## lin-37, Uncharacterized protein in Caenorhabditis elegans

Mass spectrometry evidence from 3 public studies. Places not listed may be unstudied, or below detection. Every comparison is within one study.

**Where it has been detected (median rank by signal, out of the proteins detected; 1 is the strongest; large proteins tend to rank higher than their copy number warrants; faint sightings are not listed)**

• whole animal  rank 2400 of 6000 (1 study)

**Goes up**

• UV-B (60 mJ/cm2, 6 h) vs mock treatment, in whole L1 larvae of Caenorhabditis elegans (wild type N2): 1.8× (n=5)
• day 5 vs day 1 of adulthood, wild type, in whole adult C. elegans worms: 2.1× (n=4)
• day 15 vs day 1 of adulthood, wild type, in whole adult C. elegans worms: 3.3× (n=4)

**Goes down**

• lin-52(n771) mutant vs wild type, both UV-B irradiated (60 mJ/cm2, 6 h), in whole L1 larvae of Caenorhabditis elegans: 1.6× (n=5)